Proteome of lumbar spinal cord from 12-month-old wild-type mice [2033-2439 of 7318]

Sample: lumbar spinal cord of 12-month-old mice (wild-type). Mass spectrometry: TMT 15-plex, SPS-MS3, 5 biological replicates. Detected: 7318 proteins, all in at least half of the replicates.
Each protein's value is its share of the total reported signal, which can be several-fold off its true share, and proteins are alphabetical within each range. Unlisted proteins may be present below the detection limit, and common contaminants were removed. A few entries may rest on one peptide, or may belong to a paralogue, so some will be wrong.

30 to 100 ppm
Gene,Description
Abcb9,ABC-type oligopeptide transporter ABCB9
Abcd3,ATP-binding cassette sub-family D member 3
Abcf2,ATP-binding cassette sub-family F member 2
Abhd14b,Putative protein-lysine deacylase ABHD14B
Ablim1,Actin-binding LIM protein 1
Acads,"Short-chain specific acyl-CoA dehydrogenase, mitochondrial"
Acbd6,Acyl-CoA-binding domain-containing protein 6
Acsf3,"Malonate--CoA ligase ACSF3, mitochondrial"
Acss1,"Acetyl-coenzyme A synthetase 2-like, mitochondrial"
Adam11,Disintegrin and metalloproteinase domain-containing protein 11
Agap1,"Arf-GAP with GTPase, ANK repeat and PH domain-containing protein 1"
Ahsg,Alpha-2-HS-glycoprotein
Aif1l,Allograft inflammatory factor 1-like
Aimp1,Aminoacyl tRNA synthase complex-interacting multifunctional protein 1
Aimp2,Aminoacyl tRNA synthase complex-interacting multifunctional protein 2
Akr1e2,"1,5-anhydro-D-fructose reductase"
Amer2,APC membrane recruitment protein 2
Ano10,Anoctamin-10
Anxa4,Annexin A4
Ap1s2,AP-1 complex subunit sigma-2
Apba2,Amyloid-beta A4 precursor protein-binding family A member 2
Aplp1,Amyloid beta precursor like protein 1
Arf4,ADP-ribosylation factor 4
Arhgap23,Rho GTPase-activating protein 23
Arhgap35,Rho GTPase-activating protein 35
Armcx3,Armadillo repeat-containing X-linked protein 3
Armt1,Damage-control phosphatase ARMT1
Arpp19,cAMP-regulated phosphoprotein 19
Asns,Asparagine synthetase [glutamine-hydrolyzing]
Atpaf1,ATP synthase mitochondrial F1 complex assembly factor 1
Bag5,BAG family molecular chaperone regulator 5
Bcap29,B-cell receptor-associated protein 29
Bcas3,BCAS3 microtubule associated cell migration factor
Bcl2l13,Bcl-2-like protein 13
Btf3,Transcription factor BTF3
C1qb,Complement C1q subcomponent subunit B
Carm1,Histone-arginine methyltransferase CARM1
Cars1,"Cysteine--tRNA ligase, cytoplasmic"
Cavin3,Caveolae-associated protein 3
Ccar2,Cell cycle and apoptosis regulator protein 2
Ccdc124,Coiled-coil domain-containing protein 124
Ccdc91,Coiled-coil domain-containing protein 91
Ccs,Copper chaperone for superoxide dismutase
Cdc42bpa,Serine/threonine-protein kinase MRCK alpha
Cdh13,Cadherin-13
Ces1c,Carboxylesterase 1C
Chchd2,Coiled-coil-helix-coiled-coil-helix domain-containing protein 2
Chkb,Choline/ethanolamine kinase
Chmp2b,Charged multivesicular body protein 2b
Chtop,Chromatin target of PRMT1 protein
Ciapin1,Anamorsin
Cirbp,Cold-inducible RNA-binding protein
Ckap4,Cytoskeleton-associated protein 4
Clstn3,Calsyntenin-3
Clu,Clusterin
Clvs1,Clavesin-1
Cntfr,Ciliary neurotrophic factor receptor subunit alpha
Coa6,Cytochrome c oxidase assembly factor 6 homolog
Col12a1,Collagen alpha-1(XII) chain
Copb1,Coatomer subunit beta
Copg2,Coatomer subunit gamma-2
Cops7a,COP9 signalosome complex subunit 7a
Coq6,"Ubiquinone biosynthesis monooxygenase COQ6, mitochondrial"
Coq9,"Ubiquinone biosynthesis protein COQ9, mitochondrial"
Cox6a1,"Cytochrome c oxidase subunit 6A1, mitochondrial"
Cpne3,Copine-3
Cpsf6,Cleavage and polyadenylation specificity factor subunit 6
Crip1,Cysteine-rich protein 1
Csk,Tyrosine-protein kinase CSK
Csnk1d,Casein kinase I isoform delta
Csnk1g2,Casein kinase I isoform gamma-2
Cyb5a,Cytochrome b5
Cybc1,Cytochrome b-245 chaperone 1
Cyfip1,Cytoplasmic FMR1-interacting protein 1
Daam2,Disheveled-associated activator of morphogenesis 2
Dcps,m7GpppX diphosphatase
Ddi2,Protein DDI1 homolog 2
Ddx42,ATP-dependent RNA helicase DDX42
Dek,Protein DEK
Dffa,DNA fragmentation factor subunit alpha
Dhcr7,7-dehydrocholesterol reductase
Diablo,Diablo IAP-binding mitochondrial protein
Diaph1,Protein diaphanous homolog 1
Dmd,Dystrophin
Dnaja3,"DnaJ homolog subfamily A member 3, mitochondrial"
Dnaja4,DnaJ homolog subfamily A member 4
Dnajc11,DnaJ homolog subfamily C member 11
Dnajc7,DnaJ homolog subfamily C member 7
Dock1,Dedicator of cytokinesis protein 1
Dtymk,Thymidylate kinase
Eef1e1,Eukaryotic translation elongation factor 1 epsilon-1
Ehd2,EH domain-containing protein 2
Ehd4,EH domain-containing protein 4
Eif1,Eukaryotic translation initiation factor 1
Eif1ax,"Eukaryotic translation initiation factor 1A, X-chromosomal"
Eif3e,Eukaryotic translation initiation factor 3 subunit E
Eif3f,Eukaryotic translation initiation factor 3 subunit F
Eif3g,Eukaryotic translation initiation factor 3 subunit G
Eif3i,Eukaryotic translation initiation factor 3 subunit I
Eif3j1,Eukaryotic translation initiation factor 3 subunit J-A
Eif3k,Eukaryotic translation initiation factor 3 subunit K
Eif3m,Eukaryotic translation initiation factor 3 subunit M
Eif4g3,Eukaryotic translation initiation factor 4 gamma 3
Eif6,Eukaryotic translation initiation factor 6
Elavl3,ELAV-like protein 3
Emc2,ER membrane protein complex subunit 2
Emc8,ER membrane protein complex subunit 8
Endog,"Endonuclease G, mitochondrial"
Eno3,Beta-enolase
Epb41,Protein 4.1
Ephb2,Ephrin type-B receptor 2
Epm2aip1,EPM2A-interacting protein 1
Epn2,Epsin-2
Erc2,ERC protein 2
Erh,Enhancer of rudimentary homolog
Etf1,Eukaryotic peptide chain release factor subunit 1
Exoc8,Exocyst complex component 8
Faf1,FAS-associated factor 1
Farp1,"FERM, ARHGEF and pleckstrin domain-containing protein 1"
Fbl,rRNA 2'-O-methyltransferase fibrillarin
Fn1,Fibronectin
Fn3k,Fructosamine-3-kinase
Fnta,Protein farnesyltransferase/geranylgeranyltransferase type-1 subunit alpha
Frmd8,FERM domain-containing protein 8
Fubp1,Far upstream element-binding protein 1
Fxr1,RNA-binding protein FXR1
Fyttd1,UAP56-interacting factor
Gak,Cyclin-G-associated kinase
Galk1,Galactokinase
Gamt,Guanidinoacetate N-methyltransferase
Gbe1,"1,4-alpha-glucan-branching enzyme"
Gc,Vitamin D-binding protein
Gcat,"2-amino-3-ketobutyrate coenzyme A ligase, mitochondrial"
Ggt5,Glutathione hydrolase 5 proenzyme
Ggt7,Glutathione hydrolase 7
Glrx5,"Glutaredoxin-related protein 5, mitochondrial"
Gmds,"GDP-mannose 4,6 dehydratase"
Gna12,Guanine nucleotide-binding protein subunit alpha-12
Golga7,Golgin subfamily A member 7
Gpsm1,G-protein-signaling modulator 1
Gria4,Glutamate receptor 4
Gripap1,GRIP1-associated protein 1
Grpel1,"GrpE protein homolog 1, mitochondrial"
Gsk3a,Glycogen synthase kinase-3 alpha
Gstk1,Glutathione S-transferase kappa 1
Gyg1,Glycogenin-1
H2-K1,"H-2 class I histocompatibility antigen, K-B alpha chain"
Hbs1l,HBS1-like protein
Hdac11,Histone deacetylase 11
Hdgf,Hepatoma-derived growth factor
Hexb,Beta-hexosaminidase subunit beta
Hhatl,Protein-cysteine N-palmitoyltransferase HHAT-like protein
Hip1r,Huntingtin-interacting protein 1-related protein
Hmgcl,"Hydroxymethylglutaryl-CoA lyase, mitochondrial"
Hmgn1,Non-histone chromosomal protein HMG-14
Hnrnpul1,Heterogeneous nuclear ribonucleoprotein U-like protein 1
Hook3,Protein Hook homolog 3
Hpcal4,Hippocalcin-like protein 4
Hpx,Hemopexin
Hsd17b8,(3R)-3-hydroxyacyl-CoA dehydrogenase
Hsdl2,Hydroxysteroid dehydrogenase-like protein 2
Ide,Insulin-degrading enzyme
Igkc,Immunoglobulin kappa constant
Iglon5,IgLON family member 5
Inf2,Inverted formin-2
Inpp5a,Inositol polyphosphate-5-phosphatase A
Inpp5j,"Phosphatidylinositol 4,5-bisphosphate 5-phosphatase A"
Isca2,"Iron-sulfur cluster assembly 2 homolog, mitochondrial"
Itgb8,Integrin beta-8
Kazn,Kazrin
Kcnd2,A-type voltage-gated potassium channel KCND2
Kif26a,Kinesin-like protein KIF26A
Klk1b9,Kallikrein 1-related peptidase b9
Kpna3,Importin subunit alpha-4
Lactb2,Endoribonuclease LACTB2
Lama4,Laminin subunit alpha-4
Lars1,"Leucine--tRNA ligase, cytoplasmic"
Lims1,LIM and senescent cell antigen-like-containing domain protein 1
Lman1,Protein ERGIC-53
Lrrc47,Leucine-rich repeat-containing protein 47
Luzp1,Leucine zipper protein 1
Lyrm4,LYR motif-containing protein 4
Lztfl1,Leucine zipper transcription factor-like protein 1
Macrod1,ADP-ribose glycohydrolase MACROD1
Macroh2a2,Core histone macro-H2A.2
Madd,MAP kinase-activating death domain protein
Man2c1,Alpha-mannosidase 2C1
Marcksl1,MARCKS-related protein
Mast1,Microtubule-associated serine/threonine-protein kinase 1
Mat2b,Methionine adenosyltransferase 2 subunit beta
Mblac2,Acyl-coenzyme A thioesterase MBLAC2
Mbnl1,Muscleblind-like protein 1
Mdp1,Magnesium-dependent phosphatase 1
Me2,"NAD-dependent malic enzyme, mitochondrial"
Mff,Mitochondrial fission factor
Mgll,Monoglyceride lipase
Mical1,[F-actin]-monooxygenase MICAL1
Micos10,MICOS complex subunit Mic10
Mindy1,Ubiquitin carboxyl-terminal hydrolase MINDY-1
Mink1,Misshapen-like kinase 1
Mlec,Malectin
Mlf2,Myeloid leukemia factor 2
Mmut,"Methylmalonyl-CoA mutase, mitochondrial"
Mrpl12,Large ribosomal subunit protein bL12m
Mrpl43,Large ribosomal subunit protein mL43
Mrpl9,Large ribosomal subunit protein bL9m
Mrs2,"Magnesium transporter MRS2 homolog, mitochondrial"
Msrb2,"Methionine-R-sulfoxide reductase B2, mitochondrial"
Mtco1,Cytochrome c oxidase subunit 1
Mtdh,Protein LYRIC
Mtfp1,Mitochondrial fission process protein 1
Mtfr1l,Mitochondrial fission regulator 1-like
Mtm1,Myotubularin
Mtmr10,Myotubularin-related protein 10
Mtx1,Metaxin-1
Mvp,Major vault protein
Naa15,"N-alpha-acetyltransferase 15, NatA auxiliary subunit"
Nampt,Nicotinamide phosphoribosyltransferase
Nbea,Neurobeachin
Ncs1,Neuronal calcium sensor 1
Ndufa4l2,NADH dehydrogenase [ubiquinone] 1 alpha subcomplex subunit 4-like 2
Nedd4,E3 ubiquitin-protein ligase NEDD4
Nedd4l,E3 ubiquitin-protein ligase NEDD4-like
Nek7,Serine/threonine-protein kinase Nek7
Nipsnap3b,Protein NipSnap homolog 3B
Nit2,Omega-amidase NIT2
Nlrx1,NLR family member X1
Nme3,Nucleoside diphosphate kinase 3
Nomo1,BOS complex subunit NOMO1
Nqo1,NAD(P)H dehydrogenase [quinone] 1
Nrbp2,Nuclear receptor-binding protein 2
Nrip2,Nuclear receptor-interacting protein 2
Nt5c3a,Cytosolic 5'-nucleotidase 3A
Nucb1,Nucleobindin-1
Nudt9,"ADP-ribose pyrophosphatase, mitochondrial"
Numa1,Nuclear mitotic apparatus protein 1
Ociad2,OCIA domain-containing protein 2
Ocrl,Inositol polyphosphate 5-phosphatase OCRL
Opa3,Optic atrophy 3 protein homolog
Osbpl6,Oxysterol-binding protein-related protein 6
Oscp1,Protein OSCP1
Ostf1,Osteoclast-stimulating factor 1
Oxsr1,Serine/threonine-protein kinase OSR1
P01643,Ig kappa chain V-V region MOPC 173
P01864,Ig gamma-2A chain C region secreted form
Pacs2,Phosphofurin acidic cluster sorting protein 2
Pacsin3,Protein kinase C and casein kinase II substrate protein 3
Pald1,Paladin
Pam16,Mitochondrial import inner membrane translocase subunit TIM16
Pcbp3,Poly(rC)-binding protein 3
Pck2,"Phosphoenolpyruvate carboxykinase [GTP], mitochondrial"
Pde6d,"Retinal rod rhodopsin-sensitive cGMP 3',5'-cyclic phosphodiesterase subunit delta"
Pdha2,"Pyruvate dehydrogenase E1 component subunit alpha, testis-specific form, mitochondrial"
Pdp1,"[Pyruvate dehydrogenase [acetyl-transferring]]-phosphatase 1, mitochondrial"
Pelo,Protein pelota homolog
Penk,Proenkephalin-A
Pfas,Phosphoribosylformylglycinamidine synthase
Pfkfb2,"6-phosphofructo-2-kinase/fructose-2,6-bisphosphatase 2"
Pgls,6-phosphogluconolactonase
Pi4ka,Phosphatidylinositol 4-kinase alpha
Pin4,Peptidyl-prolyl cis-trans isomerase NIMA-interacting 4
Pir,Pirin
Pitpnm1,Membrane-associated phosphatidylinositol transfer protein 1
Pld3,5'-3' exonuclease PLD3
Plin4,Perilipin-4
Pls1,Plastin-1
Plxnb1,Plexin-B1
Pmm1,Phosphomannomutase 1
Pon2,Serum paraoxonase/arylesterase 2
Ppfia3,Liprin-alpha-3
Ppil1,Peptidyl-prolyl cis-trans isomerase-like 1
Ppm1e,Protein phosphatase 1E
Ppp1cc,Serine/threonine-protein phosphatase PP1-gamma catalytic subunit
Ppp2r5c,Serine/threonine-protein phosphatase 2A 56 kDa regulatory subunit gamma isoform
Pptc7,Protein phosphatase PTC7 homolog
Prkacb,cAMP-dependent protein kinase catalytic subunit beta
Prkar1b,cAMP-dependent protein kinase type I-beta regulatory subunit
Prl3b1,Prolactin-3B1
Prmt5,Protein arginine N-methyltransferase 5
Prpf8,Pre-mRNA-processing-splicing factor 8
Prpsap1,Phosphoribosyl pyrophosphate synthase-associated protein 1
Prpsap2,Phosphoribosyl pyrophosphate synthase-associated protein 2
Prrc2c,Protein PRRC2C
Prune2,Protein prune homolog 2
Psap,Prosaposin
Psmd7,26S proteasome non-ATPase regulatory subunit 7
Ptp4a1,Protein tyrosine phosphatase type IVA 1
Ptpra,Receptor-type tyrosine-protein phosphatase alpha
Ptprn,Receptor-type tyrosine-protein phosphatase-like N
Ptprn2,Receptor-type tyrosine-protein phosphatase N2
Puf60,Poly(U)-binding-splicing factor PUF60
Pycr3,Pyrroline-5-carboxylate reductase 3
Qtrt1,Queuine tRNA-ribosyltransferase catalytic subunit 1
Rab12,Ras-related protein Rab-12
Rab24,Ras-related protein Rab-24
Rab27b,Ras-related protein Rab-27B
Rab37,Ras-related protein Rab-37
Rab8a,Ras-related protein Rab-8A
Rabggtb,Geranylgeranyl transferase type-2 subunit beta
Raly,RNA-binding protein Raly
Rasa3,Ras GTPase-activating protein 3
Rbbp4,Histone-binding protein RBBP4
Rbm14,RNA-binding protein 14
Rbsn,Rabenosyn-5
Relch,RAB11-binding protein RELCH
Reps1,RalBP1-associated Eps domain-containing protein 1
Rnf14,E3 ubiquitin-protein ligase RNF14
Rpl36,Large ribosomal subunit protein eL36
Rps6ka1,Ribosomal protein S6 kinase alpha-1
Rptor,Regulatory-associated protein of mTOR
Rras2,Ras-related protein R-Ras2
Rtkn,Rhotekin
S1pr1,Sphingosine 1-phosphate receptor 1
Safb,Scaffold attachment factor B1
Sardh,"Sarcosine dehydrogenase, mitochondrial"
Satb1,DNA-binding protein SATB1
Scfd1,Sec1 family domain-containing protein 1
Sec14l2,SEC14-like protein 2
Sec61a1,Protein transport protein Sec61 subunit alpha isoform 1
Sema7a,Semaphorin-7A
Sez6l2,Seizure 6-like protein 2
Sft2d2,Vesicle transport protein SFT2B
Sfxn1,Sideroflexin-1
Sgta,Small glutamine-rich tetratricopeptide repeat-containing protein alpha
Sh3bgrl,Adapter Sh3bgrl
Sh3bgrl2,SH3 domain-binding glutamic acid-rich-like protein 2
Sh3glb1,Endophilin-B1
Skt,Sickle tail protein
Slc25a15,Mitochondrial ornithine transporter 1
Slc25a46,Mitochondrial outer membrane protein SLC25A46
Slc4a10,Sodium-driven chloride bicarbonate exchanger
Slk,STE20-like serine/threonine-protein kinase
Smap,Small acidic protein
Smarcc1,SWI/SNF complex subunit SMARCC1
Snrpa,U1 small nuclear ribonucleoprotein A
Snx1,Sorting nexin-1
Snx4,Sorting nexin-4
Snx5,Sorting nexin-5
Sorbs2,Sorbin and SH3 domain-containing protein 2
Specc1,Cytospin-B
Spryd4,SPRY domain-containing protein 4
Srcin1,SRC kinase signaling inhibitor 1
Srgap2,SLIT-ROBO Rho GTPase-activating protein 2
Srp54,Signal recognition particle subunit SRP54
Ssr3,Translocon-associated protein subunit gamma
Stk24,Serine/threonine-protein kinase 24
Stt3b,Dolichyl-diphosphooligosaccharide--protein glycosyltransferase subunit STT3B
Stxbp5,Syntaxin-binding protein 5
Stxbp5l,Syntaxin-binding protein 5-like
Suox,"Sulfite oxidase, mitochondrial"
Svip,Small VCP/p97-interacting protein
Syngap1,Ras/Rap GTPase-activating protein SynGAP
Syt12,Synaptotagmin-12
Syt7,Synaptotagmin-7
Tacc1,Transforming acidic coiled-coil-containing protein 1
Tbc1d24,TBC1 domain family member 24
Tbcc,Tubulin-specific chaperone C
Tbrg4,FAST kinase domain-containing protein 4
Tcea1,Transcription elongation factor A protein 1
Timm50,Mitochondrial import inner membrane translocase subunit TIM50
Tjp1,Tight junction protein 1
Tlcd3b,Ceramide synthase
Tma7,Translation machinery-associated protein 7
Tmed4,Transmembrane emp24 domain-containing protein 4
Tmem11,"Transmembrane protein 11, mitochondrial"
Tmem126a,Transmembrane protein 126A
Tmem160,Transmembrane protein 160
Tmsb10,Thymosin beta-10
Tnpo2,Transportin-2
Tns1,Tensin-1
Tomm22,Mitochondrial import receptor subunit TOM22 homolog
Tomm40,Mitochondrial import receptor subunit TOM40 homolog
Tpmt,Thiopurine S-methyltransferase
Tpp1,Tripeptidyl-peptidase 1
Traf6,TNF receptor-associated factor 6
Trappc5,Trafficking protein particle complex subunit 5
Trim3,Tripartite motif-containing protein 3
Trnt1,"CCA tRNA nucleotidyltransferase 1, mitochondrial"
Tsfm,"Elongation factor Ts, mitochondrial"
Tsnax,Translin-associated protein X
Tspan7,Tetraspanin-7
Ttc1,Tetratricopeptide repeat protein 1
Txndc17,Thioredoxin domain-containing protein 17
U2af1,Splicing factor U2AF 35 kDa subunit
Uap1l1,UDP-N-acetylhexosamine pyrophosphorylase-like protein 1
Ube3a,Ubiquitin-protein ligase E3A
Ubfd1,Ubiquitin domain-containing protein UBFD1
Ubl5,Ubiquitin-like protein 5
Ubqln1,Ubiquilin-1
Ubxn1,UBX domain-containing protein 1
Ufc1,Ubiquitin-fold modifier-conjugating enzyme 1
Ufd1,Ubiquitin recognition factor in ER-associated degradation protein 1
Ugt8,2-hydroxyacylsphingosine 1-beta-galactosyltransferase
Upf1,Regulator of nonsense transcripts 1
Urod,Uroporphyrinogen decarboxylase
Usp8,Ubiquitin carboxyl-terminal hydrolase 8
Vac14,Protein VAC14 homolog
Vps26a,Vacuolar protein sorting-associated protein 26A
Vps4b,Vacuolar protein sorting-associated protein 4B
Vps53,Vacuolar protein sorting-associated protein 53 homolog
Vwa1,von Willebrand factor A domain-containing protein 1
Wasf1,Actin-binding protein WASF1
Wdr48,WD repeat-containing protein 48
Wipf2,WAS/WASL-interacting protein family member 2
Xpo7,Exportin-7
Znf330,Zinc finger protein 330
Zyx,Zyxin